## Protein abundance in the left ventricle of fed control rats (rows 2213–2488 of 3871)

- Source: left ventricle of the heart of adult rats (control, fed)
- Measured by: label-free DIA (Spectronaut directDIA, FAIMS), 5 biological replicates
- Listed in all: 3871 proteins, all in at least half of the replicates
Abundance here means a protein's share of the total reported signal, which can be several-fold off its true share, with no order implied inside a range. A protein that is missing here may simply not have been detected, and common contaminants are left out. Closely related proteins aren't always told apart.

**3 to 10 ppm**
- A0A0G2JY18
- A0A0G2JZQ1
- A0A0G2JZV7
- A0A0G2K1Z9
- A0A0G2K7M2
- Aak1 (AP2-associated protein kinase 1)
- Abcf2 (ATP binding cassette subfamily F member 2)
- Abcf3 (ATP-binding cassette sub-family F member 3)
- Ablim2 (Actin-binding LIM protein 2)
- Abr (Active breakpoint cluster region-related protein)
- Acin1 (Apoptotic chromatin condensation inducer in the nucleus)
- Acly (ATP-citrate synthase)
- Actr10 (Actin-related protein 10)
- Adi1 (Acireductone dioxygenase)
- Alyref (Aly/REF export factor)
- Aox3 (Aldehyde oxidase 3)
- Ap3m1 (AP-3 complex subunit mu-1)
- Ap3s2 (Adaptor related protein complex 3 subunit sigma 2)
- Apex1 (DNA repair nuclease/redox regulator APEX1)
- Apoc2 (Apolipoprotein C-II)
- Apoc4 (Apolipoprotein C-IV)
- Appl1 (Adaptor protein, phosphotyrosine interacting with PH domain and leucine zipper 1)
- Arfgap2 (ADP-ribosylation factor GTPase-activating protein 2)
- Arhgap21 (Rho GTPase-activating protein 21)
- Arih2 (E3 ubiquitin-protein ligase ARIH2)
- Arpc1b (Actin-related protein 2/3 complex subunit 1B)
- Atl3 (Atlastin-3)
- Atp2b4 (Plasma membrane calcium-transporting ATPase 4)
- Atp6v0a1 (V-type proton ATPase 116 kDa subunit a 1)
- Atp6v0d1 (V-type proton ATPase subunit)
- Atxn2l (Ataxin 2-like)
- Azgp1 (Zinc-alpha-2-glycoprotein)
- B0BN19
- B0BNJ4
- B2RZB6
- B4F7C2
- Blmh (Bleomycin hydrolase)
- C4bpa (C4b-binding protein alpha chain)
- C6 (Complement component C6)
- Cab39l (Calcium binding protein 39-like)
- Cacna1c (Voltage-dependent L-type calcium channel subunit alpha-1C)
- Cacnb2 (Voltage-dependent L-type calcium channel subunit beta-2)
- Cbx1 (Chromobox 1)
- Ccdc22 (Coiled-coil domain-containing protein 22)
- Ccdc90b (Coiled-coil domain-containing protein 90B, mitochondrial)
- Cds2 (Phosphatidate cytidylyltransferase 2)
- Celf1 (CUGBP Elav-like family member 1)
- Celf2 (CUGBP Elav-like family member 2)
- Chchd7 (Coiled-coil-helix-coiled-coil-helix domain-containing protein 7)
- Chkb (Choline/ethanolamine kinase)
- Chmp3 (Charged multivesicular body protein 3)
- Chordc1 (Cysteine and histidine-rich domain-containing protein 1)
- Clns1a (Methylosome subunit pICln)
- Cmas (N-acylneuraminate cytidylyltransferase)
- Cnn1 (Calponin-1)
- Coro1a (Coronin-1A)
- Coro1c (Coronin)
- Cpsf6 (Cleavage and polyadenylation specificity factor subunit 6)
- Cryz (Quinone oxidoreductase)
- Cst3 (Cystatin-C)
- Ctsl (Procathepsin L)
- Cul1 (Cullin-1)
- D3Z8R4
- D3ZEP5
- D3ZW47
- D3ZZU4
- Dap3 (Small ribosomal subunit protein mS29)
- Dcun1d2 (DCN1-like protein)
- Ddx21 (Nucleolar RNA helicase 2)
- Dnajb2 (LOC689593 protein)
- Dnajc3 (DnaJ homolog subfamily C member 3)
- Dpep1 (Dipeptidase 1)
- Drg2 (Developmentally regulated GTP binding protein 2)
- Dst (Dystonin)
- Echdc1 (Ethylmalonyl-CoA decarboxylase)
- Ecm1 (Extracellular matrix protein 1)
- Efr3a (Protein EFR3 homolog A)
- Eftud2 (116 kDa U5 small nuclear ribonucleoprotein component)
- Eif2a (Eukaryotic translation initiation factor 2A)
- Eif2b4 (Translation initiation factor eIF2B subunit delta)
- Emc6 (ER membrane protein complex subunit 6)
- Emc7 (Endoplasmic reticulum membrane protein complex subunit 7)
- Emc8 (ER membrane protein complex subunit 8)
- Emd (Emerin)
- Enpp1 (Ectonucleotide pyrophosphatase/phosphodiesterase family member 1)
- Entpd2 (Ectonucleoside triphosphate diphosphohydrolase 2)
- Ermp1 (Endoplasmic reticulum metallopeptidase 1)
- Esam (Endothelial cell-selective adhesion molecule)
- Etl4 (Enhancer trap locus 4)
- F13a1 (Coagulation factor XIII A chain)
- Fam136a (Protein FAM136A)
- Fam98a (Protein FAM98A)
- Fbxo40 (F-box protein 40)
- Fdx2 (Ferredoxin-2, mitochondrial)
- Ftl1/Ripor2 (Ferritin light chain 1)
- Fyco1 (FYVE and coiled-coil domain-containing protein 1)
- Fyn (Tyrosine-protein kinase Fyn)
- G3V9J1
- Gabarapl2 (Gamma-aminobutyric acid receptor-associated protein-like 2)
- Galm (Galactose mutarotase)
- Gbp2 (Guanylate-binding protein 2)
- Gcat (Glycine C-acetyltransferase)
- Gclc (Glutamate--cysteine ligase catalytic subunit)
- Gdpd1 (Lysophospholipase D GDPD1)
- Gga1 (Golgi associated, gamma adaptin ear containing, ARF binding protein 1)
- Gls (Glutaminase kidney isoform, mitochondrial)
- Gna11 (Guanine nucleotide-binding protein subunit alpha-11)
- Gnaq (Guanine nucleotide-binding protein G(q) subunit alpha)
- Hcfc1 (Host cell factor 1)
- Hexb (Beta-hexosaminidase subunit beta)
- Hmgb3 (High mobility group protein B3)
- Hmox2 (Heme oxygenase 2)
- Hnrnpa0 (Heterogeneous nuclear ribonucleoprotein A0)
- Hnrnpul1 (Heterogeneous nuclear ribonucleoprotein U-like 1)
- Homer1 (Homer protein homolog 1)
- Hpcal1 (Hippocalcin-like protein 1)
- Hscb (Iron-sulfur cluster co-chaperone protein HscB)
- Itgav (Integrin alpha-V)
- Kank3 (Ankyrin repeat domain 47 (Predicted))
- Klhl31 (Kelch-like protein 31)
- Lactb (Serine beta-lactamase-like protein LACTB, mitochondrial)
- Larp1 (La ribonucleoprotein 1, translational regulator)
- Lgals3 (Galectin-3)
- Lgmn (Legumain)
- Lrrc47 (Leucine rich repeat containing 47)
- Lrrfip2 (Leucine-rich repeat flightless-interacting protein 2)
- M0R3V4
- M0RBA8
- Magt1 (Dolichyl-diphosphooligosaccharide--protein glycosyltransferase subunit MAGT1)
- Map2k6 (mitogen-activated protein kinase kinase)
- Mesd (LRP chaperone MESD)
- Metap1 (Methionine aminopeptidase)
- Micall1 (MICAL-like protein 1)
- Mlf1 (Myeloid leukemia factor 1)
- Mms19 (MMS19 nucleotide excision repair protein)
- Mob1b (MOB kinase activator 1B)
- Mrm3 (Mitochondrial rRNA methyltransferase 3)
- Mrpl32 (Large ribosomal subunit protein bL32m)
- Mrpl55 (Mitochondrial ribosomal protein L55)
- Mrps2 (Mitochondrial ribosomal protein S2)
- Msrb2 (Methionine-R-sulfoxide reductase B2, mitochondrial)
- Mtmr2 (Phosphatidylinositol-3,5-bisphosphate 3-phosphatase MTMR2)
- Mtor (Serine/threonine-protein kinase mTOR)
- Mtpn (Myotrophin)
- Mtres1 (Mitochondrial transcription rescue factor 1)
- Myl4 (Myosin light chain 4)
- Myo3b (non-specific serine/threonine protein kinase)
- Nap1l6 (Nucleosome assembly protein 1 like 6)
- Naprt (Nicotinate phosphoribosyltransferase)
- Nherf1 (Na(+)/H(+) exchange regulatory cofactor NHE-RF1)
- Niban2 (Protein Niban 2)
- Nisch (Nischarin)
- Nit1 (Deaminated glutathione amidase)
- Nppa (Natriuretic peptides A)
- Ntmt1 (N-terminal Xaa-Pro-Lys N-methyltransferase 1)
- Ntpcr (Nucleoside-triphosphatase, cancer-related)
- Nudt21 (Cleavage and polyadenylation specificity factor subunit 5)
- Nudt4 (Diphosphoinositol polyphosphate phosphohydrolase 2)
- Nudt9 (ADP-ribose pyrophosphatase, mitochondrial)
- Numa1 (Nuclear mitotic apparatus protein 1)
- Ogt (UDP-N-acetylglucosamine--peptide N-acetylglucosaminyltransferase 110 kDa subunit)
- Osgepl1 (tRNA N6-adenosine threonylcarbamoyltransferase, mitochondrial)
- Ostf1 (Osteoclast-stimulating factor 1)
- Otud6b (ubiquitinyl hydrolase 1)
- Oxr1 (Oxidation resistance protein 1)
- P4ha1 (Prolyl 4-hydroxylase subunit alpha-1)
- Pam (Peptidylglycine alpha-amidating monooxygenase)
- Papln (Papilin, proteoglycan-like sulfated glycoprotein)
- Pcbp3 (Poly(RC) binding protein 3)
- Pdcl3 (Phosducin-like protein 3)
- Pdxp (Chronophin)
- Pfkp (ATP-dependent 6-phosphofructokinase, platelet type)
- Phkb (Phosphorylase b kinase regulatory subunit)
- Pi4ka (Phosphatidylinositol 4-kinase alpha)
- Pip4p2 (Type 2 phosphatidylinositol 4,5-bisphosphate 4-phosphatase)
- Pkn1 (Serine/threonine-protein kinase N1)
- Plcb4 (1-phosphatidylinositol 4,5-bisphosphate phosphodiesterase beta-4)
- Pofut2 (GDP-fucose protein O-fucosyltransferase 2)
- Ppih (Peptidyl-prolyl cis-trans isomerase)
- Ppox (Amine oxidase)
- Ppp1r11 (E3 ubiquitin-protein ligase PPP1R11)
- Ppp6c (Serine/threonine-protein phosphatase 6 catalytic subunit)
- Prepl (Prolyl endopeptidase-like)
- Prkaa1 (5'-AMP-activated protein kinase catalytic subunit alpha-1)
- Prpf8 (Pre-mRNA-processing-splicing factor 8)
- Psmb8 (Proteasome subunit beta type-8)
- Pxdn (Peroxidasin)
- Pxmp2 (Peroxisomal membrane protein 2)
- Q5XIL4
- Q6AYF8
- Rab4a (Ras-related protein Rab-4A)
- Rab4b (Ras-related protein Rab-4B)
- Rab8b (Ras-related protein Rab-8B)
- Ranbp3 (RAN binding protein 3)
- Rangap1 (RAN GTPase activating protein 1)
- Rbbp7 (Histone-binding protein RBBP7)
- Rbm39 (RNA-binding protein 39)
- Rbpms2 (RNA binding protein, mRNA processing factor 2)
- Rhot2 (Mitochondrial Rho GTPase 2)
- Rilp (Rab interacting lysosomal protein)
- Rnf114 (E3 ubiquitin-protein ligase RNF114)
- Rock1 (Rho-associated protein kinase 1)
- Rpl3 (Large ribosomal subunit protein uL3)
- Rps23 (Small ribosomal subunit protein uS12)
- Rrm1 (Ribonucleoside-diphosphate reductase)
- RT1-Db1 (Rano class II histocompatibility antigen, D-1 beta chain)
- Ruvbl1 (RuvB-like 1)
- Sae1 (SUMO-activating enzyme subunit 1)
- Scamp1 (Secretory carrier-associated membrane protein 1)
- Scfd1 (Sec1 family domain-containing protein 1)
- Scn5a (Sodium channel protein type 5 subunit alpha)
- Scrn2 (Secernin-2)
- Sec13 (Protein SEC13 homolog)
- Sec24d (SEC24 homolog D, COPII coat complex component)
- Sec61a2 (SEC61 translocon subunit alpha 2)
- Serpina10 (Protein Z-dependent protease inhibitor)
- Sf3a3 (Splicing factor 3a, subunit 3)
- Sf3b1 (Splicing factor 3B subunit 1)
- Sik3 (Serine/threonine-protein kinase SIK3)
- Skic8 (Superkiller complex protein 8)
- Slain2 (SLAIN motif family, member 2)
- Slc25a19 (Mitochondrial thiamine pyrophosphate carrier)
- Slc25a21 (Mitochondrial 2-oxodicarboxylate carrier)
- Slc25a46 (Mitochondrial outer membrane protein SLC25A46)
- Smarca4 (SWI/SNF-related matrix-associated actin-dependent regulator of chromatin subfamily A member 4)
- Smyd5 (Protein-lysine N-trimethyltransferase SMYD5)
- Snap23 (Synaptosomal-associated protein 23)
- Snrnp200 (U5 small nuclear ribonucleoprotein 200 kDa helicase)
- Snrpf (Small nuclear ribonucleoprotein F)
- Spcs2 (Signal peptidase complex subunit 2)
- Spryd7 (SPRY domain-containing protein 7)
- Srprb (Signal recognition particle receptor subunit beta)
- Stat5b (Signal transducer and activator of transcription 5B)
- Stk24 (Serine/threonine-protein kinase 24)
- Stom (Stomatin)
- Stxbp6 (Syntaxin-binding protein 6)
- Tecrl (Trans-2,3-enoyl-CoA reductase-like)
- Tgfb1i1 (Transforming growth factor beta-1-induced transcript 1 protein)
- Thnsl2 (Threonine synthase-like 2)
- Tmed1 (Transmembrane emp24 domain-containing protein 1)
- Tmed2 (Transmembrane emp24 domain-containing protein 2)
- Tmem182 (Transmembrane protein 182)
- Tmt1a (Thiol methyltransferase 1A)
- Tomm40l (Mitochondrial import receptor subunit TOM40B)
- Top2a (DNA topoisomerase 2-alpha)
- Tor1aip1 (Torsin-1A-interacting protein 1)
- Tpr (Nucleoprotein TPR)
- Trabd (TraB domain containing)
- Trak1 (Trafficking kinesin protein 1)
- Trappc5 (Trafficking protein particle complex subunit 5)
- Trdn (Triadin)
- Trim28 (Transcription intermediary factor 1-beta)
- Trmt10c (tRNA methyltransferase 10 homolog C)
- Tspo (Translocator protein)
- Ttc19 (Tetratricopeptide repeat protein 19, mitochondrial)
- Ttll12 (Tubulin tyrosine ligase like 12)
- Uba2 (SUMO-activating enzyme subunit 2)
- Uba5 (Ubiquitin-like modifier-activating enzyme 5)
- Ubac1 (Ubiquitin-associated domain-containing protein 1)
- Ube2o (Ubiquitin-conjugating enzyme E2O)
- Ubfd1 (Ubiquitin family domain containing 1)
- Ubl5 (Ubiquitin-like protein 5)
- Ufc1 (Ubiquitin-fold modifier-conjugating enzyme 1)
- Usp4 (Ubiquitin carboxyl-terminal hydrolase 4)
- Usp7 (Ubiquitin carboxyl-terminal hydrolase 7)
- Vamp2 (Vesicle-associated membrane protein 2)
- Vamp3 (Vesicle-associated membrane protein 3)
- Vps13a (Vacuolar protein sorting 13 homolog A)
- Vps45 (Vacuolar protein sorting-associated protein 45)
- Vps4a (Vacuolar protein sorting-associated protein 4A)
- Vwa5a (von Willebrand factor A domain-containing protein 5A)
- Wfs1 (Wolframin ER transmembrane glycoprotein)
- Xpnpep3 (Xaa-Pro aminopeptidase 3)
- Xpo7 (Exportin 7)
- Yars2 (Tyrosine--tRNA ligase, mitochondrial)
- Zyg11b (Zyg-11 family member B, cell cycle regulator)